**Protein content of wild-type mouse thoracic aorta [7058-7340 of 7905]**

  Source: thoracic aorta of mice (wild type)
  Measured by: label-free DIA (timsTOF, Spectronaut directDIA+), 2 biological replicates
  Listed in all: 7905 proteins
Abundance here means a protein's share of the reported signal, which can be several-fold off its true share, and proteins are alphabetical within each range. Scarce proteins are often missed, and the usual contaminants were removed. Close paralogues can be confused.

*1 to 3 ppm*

| gene | name |
| --- | --- |
| 2310022A10Rik | Uncharacterized protein C19orf47 homolog |
| Abhd13 | Protein ABHD13 |
| Acap3 | Arf-GAP with coiled-coil, ANK repeat and PH domain-containing protein |
| Acat3 | Acetyl-Coenzyme A acetyltransferase 3 |
| Ackr3 | Atypical chemokine receptor 3 |
| Adamts17 | ADAM metallopeptidase with thrombospondin type 1 motif 17 |
| Adar | Double-stranded RNA-specific adenosine deaminase |
| Amph | Amphiphysin |
| Ankrd50 | Ankyrin repeat domain 50 |
| Ankzf1 | tRNA endonuclease ANKZF1 |
| Apof | Apolipoprotein F |
| Arfip2 | Arfaptin-2 |
| Arl13b | ADP-ribosylation factor-like protein 13B |
| Arl6ip4 | ADP-ribosylation factor-like protein 6-interacting protein 4 |
| Atf2 | Cyclic AMP-dependent transcription factor ATF-2 |
| Atg101 | Autophagy-related protein 101 |
| Atp8b1 | Phospholipid-transporting ATPase IC |
| Atp8b2 | Phospholipid-transporting ATPase ID |
| B9d1 | B9 domain-containing protein 1 |
| B9d2 | B9 domain-containing protein 2 |
| Bclaf3 | BCLAF1 and THRAP3 family member 3 |
| Bnip3 | BCL2/adenovirus E1B 19 kDa protein-interacting protein 3 |
| Bpifa1 | BPI fold-containing family A member 1 |
| Brd9 | Bromodomain-containing protein 9 |
| Bud13 | BUD13 homolog |
| Ca14 | Carbonic anhydrase 14 |
| Cadm2 | Cell adhesion molecule 2 |
| Casc3 | Protein CASC3 |
| Casp1 | Caspase-1 |
| Cdk7 | Cyclin-dependent kinase 7 |
| Cend1 | Cell cycle exit and neuronal differentiation protein 1 |
| Cilp | Cartilage intermediate layer protein 1 |
| Clec4a | C-type lectin domain family 4 member A |
| Cmah | Cytidine monophosphate-N-acetylneuraminic acid hydroxylase |
| Cnot11 | CCR4-NOT transcription complex subunit 11 |
| Cnot6l | CCR4-NOT transcription complex subunit 6-like |
| Cnot7 | CCR4-NOT transcription complex subunit 7 |
| Cnot8 | CCR4-NOT transcription complex subunit 8 |
| Coq8b | Atypical kinase COQ8B, mitochondrial |
| Cracd | Capping protein-inhibiting regulator of actin dynamics |
| Crlf2 | Cytokine receptor-like factor 2 |
| Cryba4 | Beta-crystallin A4 |
| Csf1 | Macrophage colony-stimulating factor 1 |
| Cx3cl1 | Fractalkine |
| Cyp4f16 | Cytochrome P450 CYP4F16 |
| D2hgdh | D-2-hydroxyglutarate dehydrogenase, mitochondrial |
| D3Ertd751e | UPF0462 protein C4orf33 homolog |
| Dbh | Dopamine beta-hydroxylase |
| Dcp1b | mRNA-decapping enzyme 1B |
| Ddx28 | Probable ATP-dependent RNA helicase DDX28 |
| Dgkh | Diacylglycerol kinase eta |
| Dhx40 | Probable ATP-dependent RNA helicase DHX40 |
| Diablo | Diablo IAP-binding mitochondrial protein |
| Dnajc28 | DnaJ homolog subfamily C member 28 |
| Dnajc30 | DnaJ homolog subfamily C member 30, mitochondrial |
| Dnase1l1 | Deoxyribonuclease-1-like 1 |
| Dop1a | Protein DOP1A |
| Dph1 | 2-(3-amino-3-carboxypropyl)histidine synthase subunit 1 |
| Dusp28 | Dual specificity phosphatase 28 |
| Dynll2 | Dynein light chain |
| Edil3 | EGF-like repeat and discoidin I-like domain-containing protein 3 |
| Ehmt1 | Histone-lysine N-methyltransferase EHMT1 |
| Eif1 | Eukaryotic translation initiation factor 1 |
| Emsy | BRCA2-interacting transcriptional repressor EMSY |
| Epc1 | Enhancer of polycomb homolog 1 |
| Esf1 | ESF1 homolog |
| Eya3 | Protein phosphatase EYA3 |
| Fam135a | Protein FAM135A |
| Fam234b | Protein FAM234B |
| Fbxl18 | F-box and leucine-rich repeat protein 18 |
| Fbxo11 | F-box only protein 11 |
| Fbxo33 | F-box only protein 33 |
| Fcf1 | rRNA-processing protein FCF1 homolog |
| Fgd5 | FYVE, RhoGEF and PH domain-containing protein 5 |
| Fgl1 | Fibrinogen-like protein 1 |
| Fsd1l | FSD1-like protein |
| Fyn | Tyrosine-protein kinase Fyn |
| Garem1 | GRB2-associated and regulator of MAPK protein |
| Gbp5 | Guanylate-binding protein 5 |
| Gcfc2 | Intron Large complex component GCFC2 |
| Gfra2 | GDNF family receptor alpha-2 |
| Gga3 | ADP-ribosylation factor-binding protein GGA3 |
| Gigyf1 | GRB10-interacting GYF protein 1 |
| Gpatch11 | G patch domain-containing protein 11 |
| Gpatch8 | G patch domain-containing protein 8 |
| Gprc5a | Retinoic acid-induced protein 3 |
| Gpt2 | Alanine aminotransferase 2 |
| Gramd1a | Protein Aster-A |
| Grtp1 | Growth hormone-regulated TBC protein 1 |
| Gtf2h3 | General transcription factor IIH subunit 3 |
| Gtpbp10 | GTP-binding protein 10 |
| Gtpbp2 | GTP-binding protein 2 |
| Gtpbp8 | GTP-binding protein 8 |
| Haus5 | HAUS augmin-like complex subunit 5 |
| Hdac4 | Histone deacetylase 4 |
| Hdac7 | Histone deacetylase 7 |
| Hebp2 | Heme-binding protein 2 |
| Heph | Hephaestin |
| Heyl | Hairy/enhancer-of-split related with YRPW motif-like protein |
| Hmga2 | High mobility group protein HMGI-C |
| Hsd3b7 | 3 beta-hydroxysteroid dehydrogenase type 7 |
| Hyal1 | Hyaluronidase-1 |
| Ids | Iduronate 2-sulfatase |
| Ifi207 | Interferon activated gene 207 |
| Ifi30 | Gamma-interferon-inducible lysosomal thiol reductase |
| Ifrd1 | Interferon-related developmental regulator 1 |
| Ift172 | Intraflagellar transport protein 172 homolog |
| Igf2bp1 | Insulin-like growth factor 2 mRNA-binding protein 1 |
| Igkv4-59 | Ig kappa chain V-VI region NQ2-17.4.1 |
| Ing1 | Inhibitor of growth protein 1 |
| Inhba | Inhibin beta A chain |
| Inpp5e | Phosphatidylinositol polyphosphate 5-phosphatase type IV |
| Ints14 | Integrator complex subunit 14 |
| Irf2 | Interferon regulatory factor 2 |
| Itga4 | Integrin alpha-4 |
| Itgam | Integrin alpha M |
| Jade2 | E3 ubiquitin-protein ligase Jade-2 |
| Kansl2 | KAT8 regulatory NSL complex subunit 2 |
| Katna1 | Katanin p60 ATPase-containing subunit A1 |
| Kcp | Kielin/chordin-like protein |
| Kiaa0319l | Dyslexia-associated protein KIAA0319-like protein |
| Klhl11 | Kelch-like protein 11 |
| Klhl40 | Kelch-like protein 40 |
| Kmt2d | Histone-lysine N-methyltransferase 2D |
| Kri1 | Protein KRI1 homolog |
| L3mbtl3 | Lethal(3)malignant brain tumor-like protein 3 |
| Lcn2 | Neutrophil gelatinase-associated lipocalin |
| Ldaf1 | Lipid droplet assembly factor 1 |
| Lgals12 | Galectin-12 |
| Lpin3 | Phosphatidate phosphatase LPIN3 |
| Lrch4 | Leucine-rich repeat and calponin homology domain-containing protein 4 |
| Lrp5 | Low-density lipoprotein receptor-related protein 5 |
| Lrrc10 | Leucine-rich repeat-containing protein 10 |
| Lrrc2 | Leucine-rich repeat-containing protein 2 |
| Lrrc39 | Leucine-rich repeat-containing protein 39 |
| Mafg | Transcription factor MafG |
| Magi2 | Membrane-associated guanylate kinase, WW and PDZ domain-containing protein 2 |
| Map4k3 | Mitogen-activated protein kinase kinase kinase kinase 3 |
| Map7 | Ensconsin |
| Map7d2 | MAP7 domain-containing protein 2 |
| Mcoln1 | Mucolipin-1 |
| Med27 | Mediator of RNA polymerase II transcription subunit 27 |
| Med4 | Mediator of RNA polymerase II transcription subunit 4 |
| Mettl3 | N(6)-adenosine-methyltransferase catalytic subunit METTL3 |
| Mff | Mitochondrial fission factor |
| Mknk1 | MAP kinase-interacting serine/threonine-protein kinase 1 |
| Mkrn1 | E3 ubiquitin-protein ligase makorin-1 |
| Mllt6 | Myeloid/lymphoid or mixed-lineage leukemia |
| Mpeg1 | Macrophage-expressed gene 1 protein |
| Mpo | Myeloperoxidase |
| Mrgbp | MRG/MORF4L-binding protein |
| Mrpl51 | Large ribosomal subunit protein mL51 |
| Mrps6 | Small ribosomal subunit protein bS6m |
| Mrs2 | Magnesium transporter MRS2 homolog, mitochondrial |
| Mrtfb | Myocardin-related transcription factor B |
| Msr1 | Macrophage scavenger receptor types I and II |
| Naf1 | H/ACA ribonucleoprotein complex non-core subunit NAF1 |
| Napsa | Napsin-A |
| Nat9 | Alpha/beta-tubulin-N-acetyltransferase 9 |
| Ncf1 | Neutrophil cytosol factor 1 |
| Ncoa1 | Nuclear receptor coactivator 1 |
| Ncoa2 | Nuclear receptor coactivator 2 |
| Nlgn3 | Neuroligin-3 |
| Nmnat1 | Nicotinamide/nicotinic acid mononucleotide adenylyltransferase 1 |
| Nr2c2 | Nuclear receptor subfamily 2 group C member 2 |
| Nt5c1a | Cytosolic 5'-nucleotidase 1A |
| Ntaq1 | Protein N-terminal glutamine amidohydrolase |
| Oaf | Out at first protein homolog |
| Ociad2 | OCIA domain-containing protein 2 |
| Ogfod3 | 2-oxoglutarate and iron-dependent oxygenase domain-containing protein 3 |
| Ogg1 | N-glycosylase/DNA lyase |
| Ophn1 | Oligophrenin-1 |
| Orc4 | Origin recognition complex subunit 4 |
| Osbpl7 | Oxysterol-binding protein |
| Otulinl | Inactive ubiquitin thioesterase OTULINL |
| Pard6b | Partitioning defective 6 homolog beta |
| Pcdhga8 | Protocadherin gamma A8 |
| Pcmtd2 | Protein-L-isoaspartate O-methyltransferase domain-containing protein 2 |
| Pex1 | Peroxisomal ATPase PEX1 |
| Phyh | Phytanoyl-CoA dioxygenase, peroxisomal |
| Plcxd3 | PI-PLC X domain-containing protein 3 |
| Plxdc1 | Plexin domain-containing protein 1 |
| Pm20d1 | N-fatty-acyl-amino acid synthase/hydrolase PM20D1 |
| Pnisr | Arginine/serine-rich protein PNISR |
| Pola2 | DNA polymerase alpha subunit B |
| Pole3 | DNA polymerase epsilon subunit 3 |
| Polg2 | DNA polymerase subunit gamma-2 |
| Pomt1 | Protein O-mannosyl-transferase 1 |
| Ppm1h | Protein phosphatase 1H |
| Prickle2 | Prickle-like protein 2 |
| Prmt9 | Protein arginine N-methyltransferase 9 |
| Psmd10 | 26S proteasome non-ATPase regulatory subunit 10 |
| Ptprb | Receptor-type tyrosine-protein phosphatase beta |
| Ptprk | Receptor-type tyrosine-protein phosphatase kappa |
| Pusl1 | tRNA pseudouridine synthase-like 1 |
| Pxmp2 | Peroxisomal membrane protein 2 |
| Q8BN57 | Protein C3orf33 homolog |
| Q91WE4 | UPF0729 protein C18orf32 homolog |
| R3hdm1 | R3H domain containing 1 |
| Rab17 | Ras-related protein Rab-17 |
| Rasl11a | Ras-like protein family member 11A |
| Rbm19 | Probable RNA-binding protein 19 |
| Retnlg | Resistin-like gamma |
| Retreg1 | Reticulophagy regulator 1 |
| Rlbp1 | Retinaldehyde-binding protein 1 |
| Rlig1 | RNA ligase 1 |
| Rps4l | 40S ribosomal protein S4 |
| Rrp8 | Ribosomal RNA-processing protein 8 |
| Rsrc2 | Arginine/serine-rich coiled-coil protein 2 |
| Rwdd4 | RWD domain-containing protein 4 |
| S1pr1 | Sphingosine 1-phosphate receptor 1 |
| Scmh1 | Polycomb protein SCMH1 |
| Scyl3 | Protein-associating with the carboxyl-terminal domain of ezrin |
| Sdhaf1 | Succinate dehydrogenase assembly factor 1, mitochondrial |
| Serac1 | Protein SERAC1 |
| Sfn | 14-3-3 protein sigma |
| Sh3bgrl2 | SH3 domain-binding glutamic acid-rich-like protein 2 |
| Slc15a4 | Solute carrier family 15 member 4 |
| Slc16a2 | Monocarboxylate transporter 8 |
| Slc17a5 | Sialin |
| Slc18a2 | Synaptic vesicular amine transporter |
| Slc25a25 | Mitochondrial adenyl nucleotide antiporter SLC25A25 |
| Slc67a1 | Solute carrier family 22 member 18 |
| Slc9a8 | Sodium/hydrogen exchanger 8 |
| Slco2b1 | Solute carrier organic anion transporter family member 2B1 |
| Slx9 | Ribosome biogenesis protein SLX9 homolog |
| Spata6 | Spermatogenesis-associated protein 6 |
| Spint2 | Kunitz-type protease inhibitor 2 |
| St3gal1 | CMP-N-acetylneuraminate-beta-galactosamide-alpha-2,3-sialyltransferase 1 |
| St3gal4 | CMP-N-acetylneuraminate-beta-galactosamide-alpha-2,3-sialyltransferase 4 |
| St7 | Suppressor of tumorigenicity 7 protein |
| Stard3 | StAR-related lipid transfer protein 3 |
| Stard3nl | STARD3 N-terminal-like protein |
| Stx1a | Syntaxin-1A |
| Tab2 | TGF-beta-activated kinase 1 and MAP3K7-binding protein 2 |
| Taf3 | Transcription initiation factor TFIID subunit 3 |
| Taf8 | Transcription initiation factor TFIID subunit 8 |
| Tafazzin | Tafazzin |
| Tbc1d32 | Protein broad-minded |
| Tctn3 | Tectonic-3 |
| Tent5a | Terminal nucleotidyltransferase 5A |
| Tesk1 | Dual specificity testis-specific protein kinase 1 |
| Tjap1 | Tight junction-associated protein 1 |
| Tlr4 | Toll-like receptor 4 |
| Tmem100 | Transmembrane protein 100 |
| Tmem132a | Transmembrane protein 132A |
| Tmem175 | Endosomal/lysosomal proton channel TMEM175 |
| Tmem18 | Transmembrane protein 18 |
| Tmem182 | Transmembrane protein 182 |
| Tomm22 | Mitochondrial import receptor subunit TOM22 homolog |
| Tpst2 | Protein-tyrosine sulfotransferase 2 |
| Trpv4 | Transient receptor potential cation channel subfamily V member 4 |
| Tsr2 | Pre-rRNA-processing protein TSR2 homolog |
| Tstd3 | Thiosulfate sulfurtransferase/rhodanese-like domain-containing protein 3 |
| Ttc33 | Tetratricopeptide repeat protein 33 |
| Tut1 | Speckle targeted PIP5K1A-regulated poly(A) polymerase |
| Tut4 | Terminal uridylyltransferase 4 |
| Ubqln4 | Ubiquilin-4 |
| Ubxn2a | UBX domain-containing protein 2A |
| Ubxn2b | UBX domain-containing protein 2B |
| Uri1 | Unconventional prefoldin RPB5 interactor |
| Usp11 | Ubiquitin carboxyl-terminal hydrolase 11 |
| Usp32 | Ubiquitin carboxyl-terminal hydrolase 32 |
| Usp46 | Ubiquitin carboxyl-terminal hydrolase 46 |
| Uxs1 | UDP-glucuronic acid decarboxylase 1 |
| Vezt | Vezatin |
| Vill | Villin-like protein |
| Vsig10 | V-set and immunoglobulin domain-containing protein 10 |
| Vsnl1 | Visinin-like protein 1 |
| Wdcp | WD repeat and coiled-coil-containing protein |
| Wdr73 | Integrator complex assembly factor WDR73 |
| Whr1 | Winged helix repair factor 1 |
| Yju2 | Splicing factor YJU2 |
| Zc3h12c | Probable ribonuclease ZC3H12C |
| Zdhhc13 | Palmitoyltransferase ZDHHC13 |
| Zdhhc21 | Palmitoyltransferase ZDHHC21 |
| Zeb2 | Zinc finger E-box-binding homeobox 2 |
| Zmym3 | Zinc finger MYM-type protein 3 |
| Znf260 | Zinc finger protein 260 |
| Znf652 | Zinc finger protein 652 |
| Znf787 | Zinc finger protein 787 |
| Znf800 | Zinc finger protein 800 |
| Znf830 | Zinc finger protein 830 |